== Kdm5b knockout versus wild-type mouse IMG microglial cells, untreated ==

Immortalized microglial cells derived from adult mouse brain were edited with CRISPR to disrupt Kdm5b, and the edited population was kept as a pool rather than single clones. KDM5B is a histone demethylase that removes methyl groups from histone H3 lysine 4, a mark of active promoters, so losing it can change which genes are switched on. Here the knockout pool and the parental cells were compared without any stimulus.

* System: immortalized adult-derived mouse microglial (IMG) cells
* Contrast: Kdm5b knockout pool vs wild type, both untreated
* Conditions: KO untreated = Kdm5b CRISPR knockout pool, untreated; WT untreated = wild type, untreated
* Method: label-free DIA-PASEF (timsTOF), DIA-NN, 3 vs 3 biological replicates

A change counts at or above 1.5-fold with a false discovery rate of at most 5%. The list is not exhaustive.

Of 8167 proteins compared, 5 were higher and 38 lower in “KO untreated” than in “WT untreated”.

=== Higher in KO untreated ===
gene	protein	factor
Card11	Caspase recruitment domain-containing protein 11	6.4×
Pir	Pirin	2.5×
Hvcn1	Voltage-gated hydrogen channel 1	2.3×
Acss1	Acetyl-coenzyme A synthetase 2-like, mitochondrial	2.3×
Slc44a1	Choline transporter-like protein 1	2×

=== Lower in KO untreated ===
gene name	name	factor
Lgals3bp	Galectin-3-binding protein	3.7×
C1qc	Complement C1q subcomponent subunit C	3.6×
C1qb	Complement C1q subcomponent subunit B	3.2×
Mocos	Molybdenum cofactor sulfurase	3×
Isg15	Ubiquitin-like protein ISG15	2.4×
Ctsk	Cathepsin K	2.4×
Oas3	2'-5'-oligoadenylate synthase 3	2.4×
Gbp2	Guanylate-binding protein 2	2.4×
Ppic	Peptidyl-prolyl cis-trans isomerase C	2.3×
Capn2	Calpain-2 catalytic subunit	2.3×
Spp1	Osteopontin	2.2×
Cbr1	Carbonyl reductase [NADPH] 1	2.2×
Mfge8	Lactadherin	2.2×
Uchl1	Ubiquitin carboxyl-terminal hydrolase isozyme L1	2.2×
Cd63	CD63 antigen	2.2×
Marcks	Myristoylated alanine-rich C-kinase substrate	2.1×
Igf2bp3	Insulin-like growth factor 2 mRNA-binding protein 3	2×
Ifitm3	Interferon-induced transmembrane protein 3	2×
Capns1	Calpain small subunit 1	2×
Msr1	Macrophage scavenger receptor types I and II	1.9×
Igf2r	Cation-independent mannose-6-phosphate receptor	1.9×
C5ar1	C5a anaphylatoxin chemotactic receptor 1	1.9×
Mpeg1	Macrophage-expressed gene 1 protein	1.8×
Flrt2	Leucine-rich repeat transmembrane protein FLRT2	1.8×
Lrp1	Prolow-density lipoprotein receptor-related protein 1	1.8×
Rhoc	Rho-related GTP-binding protein RhoC	1.8×
Bdh1	D-beta-hydroxybutyrate dehydrogenase, mitochondrial	1.7×
Akr1b8	Aldose reductase-related protein 2	1.7×
Lrrc25	Leucine-rich repeat-containing protein 25	1.7×
Pde2a	cGMP-dependent 3',5'-cyclic phosphodiesterase	1.7×
Gsn	Gelsolin	1.7×
Actn1	Alpha-actinin-1	1.6×
Vwa5a	von Willebrand factor A domain-containing protein 5A	1.6×
Pid1	PTB-containing, cubilin and LRP1-interacting protein	1.6×
Clec12a	C-type lectin domain family 12 member A	1.6×
Irf5	Interferon regulatory factor 5	1.5×
Esyt1	Extended synaptotagmin-1	1.5×
Xrcc5	X-ray repair cross-complementing protein 5	1.5×

The knockout pool has lower levels of complement C1q subunits, interferon-stimulated proteins (Isg15, Oas3, Gbp2, Ifitm3) and several phagocytic or lysosomal proteins such as Msr1, Cd63 and Lrp1, which points to a quieter resting immune state. Card11 shows the largest increase. Kdm5b protein sits near the detection limit and is not clearly reduced in these measurements, so the extent of depletion in the pool cannot be judged from the protein data.